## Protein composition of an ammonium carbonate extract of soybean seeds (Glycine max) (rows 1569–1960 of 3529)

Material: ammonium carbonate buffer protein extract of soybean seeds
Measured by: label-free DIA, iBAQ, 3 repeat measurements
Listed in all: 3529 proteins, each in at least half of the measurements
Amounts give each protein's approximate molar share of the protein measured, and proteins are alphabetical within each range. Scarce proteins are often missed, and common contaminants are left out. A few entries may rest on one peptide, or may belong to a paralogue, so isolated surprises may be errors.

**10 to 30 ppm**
A0A0R0F3H3 (Uncharacterized protein)
A0A0R0J9Y0 (Vesicle-fusing ATPase)
A0A0R0K908 (Coiled-coil domain-containing protein)
C6SWW8 (Small nuclear ribonucleoprotein Sm D3)
D2DKF1 (Homoserine kinase)
GLYMA_06G195800 (Peptidyl-prolyl cis-trans isomerase)
I1JK48 (GrpE protein homolog)
I1JNR3 (Elongation factor Tu)
I1K3V0 (DUF538 domain-containing protein)
I1K8F4 (Nitrilase/cyanide hydratase and apolipoprotein N-acyltransferase family protein)
I1KMS8 (dihydrolipoyl dehydrogenase)
I1MKT8 (Glycosyltransferase)
LOC100306280 (Thioredoxin)
LOC100526922 (18 kDa Sin3-associated polypeptide)
LOC100775785 (DNA damage-binding protein 1)
LOC100775943 (Ubiquinone biosynthesis protein)
LOC100785611 (Ferredoxin)
LOC100786867 (TLDc domain-containing protein)
LOC100787600 (TOG domain-containing protein)
LOC100788296 (Heat shock 70 kDa protein 17)
LOC100803376 (TOG domain-containing protein)
LOC100805195 (Mannose-6-phosphate isomerase)
LOC100809101 (Uncharacterized protein)
LOC100811955 (Aconitate hydratase)
LOC100818880 (Ribosomal protein L19)

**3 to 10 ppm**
A0A0R0EAL6 (Enoyl reductase (ER) domain-containing protein)
A0A0R0EBB0 (Cysteine synthase)
A0A0R0EJY2 (Serine/threonine-protein phosphatase)
A0A0R0EK76 (Alpha-mannosidase)
A0A0R0EL35 (COP9 signalosome complex subunit 2)
A0A0R0ESU5 (Serine/threonine-protein kinase BSK1-like TPR repeats domain-containing protein)
A0A0R0ETG1 (Peptidyl-prolyl cis-trans isomerase)
A0A0R0EVL3 (Delta-1-pyrroline-5-carboxylate synthase)
A0A0R0EX78 (Phosphoribulokinase/uridine kinase domain-containing protein)
A0A0R0FF17 (Uncharacterized protein)
A0A0R0FPY7 (peptidylprolyl isomerase)
A0A0R0GNH6 (MHD domain-containing protein)
A0A0R0GRF8 (Uncharacterized protein)
A0A0R0GSD5 (NAB domain-containing protein)
A0A0R0H3H7 (MD-2-related lipid-recognition domain-containing protein)
A0A0R0H8X8 (UBC core domain-containing protein)
A0A0R0HHN6 (Beta-galactosidase)
A0A0R0HJR9 (Large ribosomal subunit protein bL17c)
A0A0R0I1A5 (Casein kinase substrate phosphoprotein PP28 domain-containing protein)
A0A0R0I242 (MO25-like protein)
A0A0R0I7A8 (Ureidoglycolate hydrolase)
A0A0R0I8J4 (Uncharacterized protein)
A0A0R0ID86 (UDP-arabinopyranose mutase 5)
A0A0R0IDP7 (Sm domain-containing protein)
A0A0R0IG71 (V-type proton ATPase subunit)
A0A0R0IH13 (NADH dehydrogenase [ubiquinone] 1 beta subcomplex subunit 10-B)
A0A0R0IWD5 (Uncharacterized protein)
A0A0R0IZU0 (UBA domain-containing protein)
A0A0R0JIM9 (galactinol--sucrose galactosyltransferase)
A0A0R0JLU7 (Ubiquitin carboxyl-terminal hydrolase)
A0A0R0K188 (D-cysteine desulfhydrase)
A0A0R0K263 (Uncharacterized protein)
A0A0R0KUS9 (Endosulphine)
A0A0R0KVT1 (inorganic diphosphatase)
A0A0R0LCL7 (Single-stranded DNA binding protein Ssb-like OB fold domain-containing protein)
A0A0R0LCZ4 (Uncharacterized protein)
A0A0R4J2Y5 (CP12 domain-containing protein)
A0A0R4J332 (adenine phosphoribosyltransferase)
ALDH2B4 (aldehyde dehydrogenase (NAD(+)))
AOC6 (allene-oxide cyclase)
B0M195 (Peroxisomal short-chain dehydrogenase/reductase family protein)
B0M1A0 (3-hydroxyisobutyryl-CoA hydrolase)
B9VJS7 (starch synthase)
C6SVA8 (30S ribosomal protein S6 alpha, chloroplastic)
C6SVD6 (Uncharacterized protein)
C6SVQ8 (Pollen Ole e 1 allergen and extensin family protein)
C6SWD5 (Glutaredoxin domain-containing protein)
C6SWF6 (Embryo-specific protein ATS3B)
C6SXF0 (Small ribosomal subunit protein uS9c)
C6SXN0 (Uncharacterized protein)
C6SY94 (Uncharacterized protein)
C6SYQ7 (Sm protein F)
C6SYY0 (Succinate dehydrogenase subunit 7B, mitochondrial)
C6SZY3 (Calcyclin-binding protein)
C6T065 (Small ribosomal subunit protein uS17)
C6T2C1 (MD-2-related lipid-recognition domain-containing protein)
C6T942 (Cinnamyl-alcohol dehydrogenase)
C6TAC4 (60S ribosomal protein L3)
C6TAQ9 (Haloacid dehalogenase-like hydrolase domain-containing protein 3)
C6TG91 (KH type-2 domain-containing protein)
C6TGQ9 (Glyceraldehyde-3-phosphate dehydrogenase)
C6TI81 (Ferritin)
C6TIQ7 (Cytochrome c domain-containing protein)
C6TIW1 (Isomerase)
C6TJJ8 (Uncharacterized protein)
C6TJX5 (UBC core domain-containing protein)
C6TLV6 (Small ribosomal subunit protein eS1)
C6TM03 (Malate dehydrogenase)
C6TNE5 (Ubiquitin receptor RAD23)
C6ZQJ7 (glutathione transferase)
C6ZRR6 (non-specific serine/threonine protein kinase)
CHR2 (NADP-dependent oxidoreductase domain-containing protein)
copz1 (Coatomer subunit zeta)
CPX (Oxygen-dependent coproporphyrinogen-III oxidase, chloroplastic)
DHPS1 (4-hydroxy-tetrahydrodipicolinate synthase)
GF14D (14-3-3-like protein D)
GLYMA_02G049500 (Peptidyl-prolyl cis-trans isomerase)
GLYMA_02G092100 (Uncharacterized protein)
GLYMA_02G203700 (Eukaryotic translation initiation factor 5A)
GLYMA_03G031900 (FACT complex subunit SSRP1)
GLYMA_03G047200 (Uncharacterized protein)
GLYMA_03G118800 (RRM domain-containing protein)
GLYMA_03G213800 (Co-chaperone protein p23)
GLYMA_05G036400 (Uncharacterized protein)
GLYMA_06G005600 (Nucleoside phosphorylase domain-containing protein)
GLYMA_06G098700 (HECT-type E3 ubiquitin transferase)
GLYMA_07G225500 (Uncharacterized protein)
GLYMA_12G078400 (DNA damage-binding protein 1)
GLYMA_16G018300 (Pyruvate dehydrogenase E1 component subunit alpha)
GLYMA_16G209800 (Alpha-galactosidase)
GLYMA_20G045900 (nucleoside-diphosphate kinase)
GMCP3 (Cysteine proteinase)
Gmhsp22.3 (Hsp22.3)
HDA14 (Histone deacetylase domain-containing protein)
HSP22.5 (Uncharacterized protein)
I1J4C8 (AT4G29520-like protein)
I1J4D5 (Caffeoyl-CoA O-methyltransferase)
I1J4S9 (RRM domain-containing protein)
I1J6C3 (ADP-ribosylation factor GTPase-activating protein AGD8)
I1J7J0 (Dirigent protein)
I1J836 (ATP-dependent Clp protease proteolytic subunit)
I1J838 (Uncharacterized protein)
I1J8M4 (Uncharacterized protein)
I1J937 (Uncharacterized protein)
I1JCU3 (SCP domain-containing protein)
I1JGK4 (UBC core domain-containing protein)
I1JIK8 (WBb98N11.7 protein)
I1JIP1 (Molybdopterin biosynthesis protein CNX1)
I1JJ67 (Small nuclear ribonucleoprotein-associated protein)
I1JJC4 (aspartate carbamoyltransferase)
I1JJT0 (Calponin-homology (CH) domain-containing protein)
I1JKB0 (RNA helicase)
I1JMZ4 (NAC-A/B domain-containing protein)
I1JN31 (Carboxypeptidase)
I1JNI5 (TBCC domain-containing protein 1)
I1JQ15 (Uncharacterized protein)
I1JQM9 (Large ribosomal subunit protein uL15/eL18 domain-containing protein)
I1JRE0 (Mevalonate kinase)
I1JRN4 (Serine/threonine-protein kinase BSK1-like TPR repeats domain-containing protein)
I1JT98 (Uncharacterized protein)
I1JUS4 (HTH La-type RNA-binding domain-containing protein)
I1JVP4 (COP9 signalosome complex subunit 6)
I1JWF0 (N-acetyltransferase domain-containing protein)
I1JYI1 (Sigma 54 modulation/S30EA ribosomal protein C-terminal domain-containing protein)
I1JYM9 (PUA domain-containing protein)
I1JZY3 (E2 ubiquitin-conjugating enzyme)
I1K3L8 (REF/SRPP-like protein)
I1K3R3 (ACT domain-containing protein)
I1K6N2 (Uncharacterized protein)
I1KBX5 (Cyclin-H1-1)
I1KHS3 (Cytochrome b5 heme-binding domain-containing protein)
I1KHZ8 (4-hydroxy-tetrahydrodipicolinate reductase)
I1KLE1 (Vacuolar protein sorting-associated protein 28 homolog)
I1KNT4 (Uncharacterized protein)
I1KRI3 (3'(2'),5'-bisphosphate nucleotidase)
I1KSQ0 (Guanosine nucleotide diphosphate dissociation inhibitor)
I1KTW9 (IMP dehydrogenase/GMP reductase domain-containing protein)
I1KUQ9 (Glycylpeptide N-tetradecanoyltransferase)
I1KVN9 (protein-serine/threonine phosphatase)
I1L1J3 (Nucleosome assembly protein)
I1L340 (C2 domain-containing protein)
I1L3K7 (phosphopyruvate hydratase)
I1L3S2 (Proteasome subunit alpha type)
I1L7V7 (UspA domain-containing protein)
I1LD52 (Alkaline/neutral invertase)
I1LHR7 (Succinate dehydrogenase [ubiquinone] flavoprotein subunit, mitochondrial)
I1LIG5 (ABC transporter E family member 2)
I1LIS1 (ATP-dependent Clp protease proteolytic subunit)
I1LJ17 (Uncharacterized protein)
I1LL87 (Ataxin-2 C-terminal domain-containing protein)
I1LNC8 (SHSP domain-containing protein)
I1LQ06 (Coatomer subunit delta)
I1LQ57 (Dolichyl-diphosphooligosaccharide--protein glycosyltransferase 48 kDa subunit)
I1LUH6 (ADP/ATP translocase)
I1LVU0 (ADP-ribosylation factor 1)
I1LY94 (Peroxiredoxin Q, chloroplastic)
I1LZI9 (Uncharacterized protein)
I1M277 (4Fe-4S ferredoxin-type domain-containing protein)
I1M502 (Mitochondrial import inner membrane translocase subunit)
I1M5B6 (Beta-galactosidase)
I1M915 (AT5G11810-like protein)
I1M9G9 (Protein MEMO1)
I1M9X1 (Two-on-two hemoglobin-3)
I1MBW3 (H15 domain-containing protein)
I1MGP8 (Uncharacterized protein)
I1MJD2 (Cysteine synthase)
I1MXW5 (Maf-like protein)
I1MY38 (Endoplasmin homolog)
I1MZJ8 (DJ-1/PfpI domain-containing protein)
I1MZV4 (Malonyltransferase)
I1N2P6 (glutathione transferase)
I1N3P6 (acyl-CoA hydrolase)
I1N512 (Amidohydrolase-related domain-containing protein)
I1N8S9 (glutamate synthase (ferredoxin))
I1N9A4 (Activator of Hsp90 ATPase AHSA1-like N-terminal domain-containing protein)
I1NBM7 (Aspartic proteinase)
I1NBR9 (UspA domain-containing protein)
I1NF36 (glutathione transferase)
I1NFH4 (Dihydrolipoamide acetyltransferase component of pyruvate dehydrogenase complex)
I1NGJ8 (Acireductone dioxygenase)
I1NJC2 (Selenoprotein O)
K7KB53 (Urease accessory protein F)
K7KWB0 (phosphopyruvate hydratase)
K7LG12 (AB hydrolase-1 domain-containing protein)
K7LJV1 (S1 motif domain-containing protein)
K7LSZ0 (Glycine-rich RNA-binding protein)
K7MB43 (3-hydroxyisobutyrate dehydrogenase)
K7MJ55 (Cx9C motif-containing protein 4)
KASI (3-oxoacyl-[acyl-carrier-protein] synthase I, chloroplastic)
LOC100305494 (UspA domain-containing protein)
LOC100305531 (V-type proton ATPase subunit F)
LOC100306458 (SKP1-like protein)
LOC100306467 (VOC domain-containing protein)
LOC100306506 (Thioredoxin domain-containing protein)
LOC100499875 (Ribosomal protein L19)
LOC100499901 (Ubiquitin-fold modifier-conjugating enzyme 1)
LOC100500241 (Small ubiquitin-related modifier)
LOC100526984 (NADH dehydrogenase [ubiquinone] 1 alpha subcomplex subunit 5, mitochondrial)
LOC100527505 (Protein groES)
LOC100776220 (RRM domain-containing protein)
LOC100776222 (Uncharacterized protein)
LOC100776352 (C2H2-type domain-containing protein)
LOC100776843 (CDK5RAP3-like protein)
LOC100776871 (Beta-hexosaminidase)
LOC100776945 (Uncharacterized protein)
LOC100777602 (Eukaryotic translation initiation factor 6)
LOC100777607 (J domain-containing protein)
LOC100777751 (Spermatogenesis-associated protein 20-like TRX domain-containing protein)
LOC100777940 (endo-polygalacturonase)
LOC100777954 (Alpha-galactosidase)
LOC100777958 (Flavin-containing monooxygenase)
LOC100778257 (2-hydroxyacyl-CoA lyase)
LOC100778773 (Peptidase M16C associated domain-containing protein)
LOC100778995 (Glycosyltransferase)
LOC100779306 (Oxalate--CoA ligase)
LOC100779549 (MPN domain-containing protein)
LOC100779891 (50S ribosomal protein L12, chloroplastic)
LOC100779966 (Prohibitin)
LOC100780166 (phosphoglucomutase (alpha-D-glucose-1,6-bisphosphate-dependent))
LOC100780410 (TBCC domain-containing protein 1)
LOC100780707 (Pectin acetylesterase)
LOC100781128 (peptidylprolyl isomerase)
LOC100781275 (MI domain-containing protein)
LOC100781923 (11-oxo-beta-amyrin 30-oxidase)
LOC100781928 (Glyoxylate/succinic semialdehyde reductase 2, chloroplastic)
LOC100782279 (Serine/threonine-protein phosphatase)
LOC100782678 (3-hydroxyisobutyrate dehydrogenase-like 1, mitochondrial)
LOC100782992 (Importin subunit alpha)
LOC100783122 (UBC core domain-containing protein)
LOC100783299 (DUF639 domain-containing protein)
LOC100783340 (COP9 signalosome complex subunit 3)
LOC100783691 (anthranilate synthase)
LOC100784046 (Isovaleryl-CoA dehydrogenase, mitochondrial)
LOC100784239 (3-hydroxyisobutyrate dehydrogenase-like 1, mitochondrial)
LOC100784319 (adenylate kinase)
LOC100784739 (RNA helicase)
LOC100784862 (T-complex protein 1 subunit eta)
LOC100784989 (Peptidase M20 dimerisation domain-containing protein)
LOC100785099 (ABC transporter domain-containing protein)
LOC100785850 (Peptide N-acetyl-beta-D-glucosaminyl asparaginase amidase A N-terminal domain-containing protein)
LOC100785901 (Calnexin homolog)
LOC100785968 (1,4-alpha-glucan-branching enzyme 1, chloroplastic/amyloplastic)
LOC100786744 (Fibronectin type III-like domain-containing protein)
LOC100788017 (UDP-arabinopyranose mutase)
LOC100788164 (aspartate--tRNA ligase)
LOC100788475 (AAA+ ATPase domain-containing protein)
LOC100788585 (threonine synthase)
LOC100788783 (Seipin 1A)
LOC100789053 (pyruvate decarboxylase)
LOC100789132 (Proteasome assembly chaperone 1)
LOC100789291 (Ferredoxin--NADP reductase, chloroplastic)
LOC100789438 (Uncharacterized protein)
LOC100790223 (Protein disulfide-isomerase)
LOC100790268 (adenylate kinase)
LOC100790414 (Uncharacterized protein)
LOC100791278 (NAD(P)-binding domain-containing protein)
LOC100791527 (Protein transport protein SEC23)
LOC100791919 (amidophosphoribosyltransferase)
LOC100792650 (Glutaredoxin domain-containing protein)
LOC100792666 (ribose-5-phosphate isomerase)
LOC100793128 (Uncharacterized protein)
LOC100793134 (VHS domain-containing protein)
LOC100793194 (Adenylyl cyclase-associated protein)
LOC100793371 (Sucrose synthase)
LOC100793450 (Proline iminopeptidase)
LOC100793620 (fructose-bisphosphatase)
LOC100793755 (PCI domain-containing protein)
LOC100793920 (Vesicle tethering protein Uso1/P115-like head domain-containing protein)
LOC100793968 (N-acetyltransferase domain-containing protein)
LOC100794066 (UTP--glucose-1-phosphate uridylyltransferase)
LOC100794993 (GMP synthase [glutamine-hydrolyzing])
LOC100795007 (4-alpha-glucanotransferase)
LOC100796317 (C2H2-type domain-containing protein)
LOC100796995 (Phosphotransferase)
LOC100797102 (PLAT domain-containing protein)
LOC100797501 (acetylornithine transaminase)
LOC100797877 (Carbamoyl phosphate synthase arginine-specific large chain, chloroplastic)
LOC100798112 (Non-specific lipid-transfer protein)
LOC100798125 (Importin subunit alpha)
LOC100798151 (Methionine aminopeptidase 2)
LOC100798272 (3-hydroxyisobutyrate dehydrogenase)
LOC100798741 (Zinc finger ZPR1-type domain-containing protein)
LOC100799789 (Uncharacterized protein)
LOC100799926 (Dihydrolipoamide acetyltransferase component of pyruvate dehydrogenase complex)
LOC100800526 (Anthranilate phosphoribosyltransferase)
LOC100800706 (Metal-dependent protein hydrolase)
LOC100800956 (FAS1 domain-containing protein)
LOC100802224 (Clathrin heavy chain)
LOC100802879 (threonine--tRNA ligase)
LOC100803036 (Pyruvate kinase)
LOC100803221 (Dienelactone hydrolase domain-containing protein)
LOC100803268 (Xaa-Pro aminopeptidase)
LOC100803493 (Apoptosis inhibitor 5)
LOC100803679 (Uncharacterized protein)
LOC100803740 (6-phosphogluconate dehydrogenase, decarboxylating)
LOC100804190 (LysM domain-containing protein)
LOC100804303 (Uncharacterized protein)
LOC100804856 (Insulin-degrading enzyme-like 1, peroxisomal)
LOC100805016 (Uncharacterized protein)
LOC100805073 (Uncharacterized protein)
LOC100805158 (Transmembrane 9 superfamily member)
LOC100805370 (PX domain-containing protein)
LOC100806783 (Uncharacterized protein)
LOC100806815 (Dolichyl-diphosphooligosaccharide--protein glycosyltransferase subunit 2)
LOC100806865 (ABC transporter domain-containing protein)
LOC100806939 (tyrosine--tRNA ligase)
LOC100807276 (Phosphoribosyl-AMP cyclohydrolase domain-containing protein)
LOC100807514 (EGF-like calcium-binding domain-containing protein)
LOC100807657 (Hyaluronan/mRNA-binding protein domain-containing protein)
LOC100807722 (Probable voltage-gated potassium channel subunit beta)
LOC100807894 (PP2A regulatory subunit TAP46)
LOC100808070 (Oxysterol-binding protein)
LOC100809224 (protein-disulfide reductase)
LOC100809310 (Tocopherol cyclase)
LOC100809343 (Large ribosomal subunit protein uL6 N-terminal domain-containing protein)
LOC100809629 (U2A'/phosphoprotein 32 family A C-terminal domain-containing protein)
LOC100810125 (Signal recognition particle subunit SRP72)
LOC100810310 (Ribosomal protein L15)
LOC100810511 (Small ribosomal subunit protein bS1c)
LOC100810742 (Inositol-1,3,4-trisphosphate 5/6-kinase)
LOC100810990 (Complex III subunit II)
LOC100811081 (Malic enzyme)
LOC100811089 (3-phosphoshikimate 1-carboxyvinyltransferase)
LOC100811209 (Uncharacterized protein)
LOC100811808 (TOG domain-containing protein)
LOC100812733 (Porphobilinogen deaminase, chloroplastic)
LOC100812847 (Small ribosomal subunit protein bS1c)
LOC100813007 (beta-ketoacyl-[acyl-carrier-protein] synthase III)
LOC100813977 (Uncharacterized protein)
LOC100814149 (Coatomer subunit gamma)
LOC100814751 (20 kDa chaperonin, chloroplastic)
LOC100816038 (argininosuccinate synthase)
LOC100817016 (PCI domain-containing protein)
LOC100817168 (Probable glucan 1,3-alpha-glucosidase)
LOC100817203 (Dolichyl-diphosphooligosaccharide--protein glycosyltransferase subunit 1)
LOC100818387 (RNA helicase)
LOC100818968 (Aminotransferase class I/classII large domain-containing protein)
LOC100819573 (AP-4 complex subunit epsilon)
LOC100819593 (COP9 signalosome complex subunit 4)
LOC100820199 (Endoplasmic reticulum transmembrane protein)
LOC100820232 (Small ribosomal subunit protein uS5c)
LOC100820628 (EF-hand domain-containing protein)
LOC102660160 (Uncharacterized protein)
LOC102665888 (Sm-like protein LSM2)
LOC102666594 (C2 domain-containing protein)
LOC547735 (acetyl-CoA C-acyltransferase)
LOC547813 (Aspartate aminotransferase)
LOC547980 (ABC transporter domain-containing protein)
LOC548054 (Terpene cyclase/mutase family member)
LOC732641 (Malate dehydrogenase)
LOX1.5 (Linoleate 9S-lipoxygenase-4)
MCCA (Methylcrotonoyl-CoA carboxylase subunit alpha, mitochondrial)
nad7 (NADH dehydrogenase [ubiquinone] iron-sulfur protein 2)
nad9 (NADH dehydrogenase [ubiquinone] iron-sulfur protein 3)
psbB (Photosystem II CP47 reaction center protein)
Q00423 (HMG-Y-related protein A)
Q3HW60 (Glycinin subunit G7)
Q42806 (Pyruvate kinase, cytosolic isozyme)
Q9LD16 (Kunitz trypsin inhibitor 3)
rpl2-A/rpl2-B (Large ribosomal subunit protein uL2cz)
rpl32 (Large ribosomal subunit protein bL32c)
rps15 (Small ribosomal subunit protein uS15c)
rps4 (Small ribosomal subunit protein uS4c)
rps8 (Small ribosomal subunit protein uS8c)
SAC1 (Actin-1)
SGF14e (SGF14e)
USP1 (UDP-sugar pyrophosphorylase 1)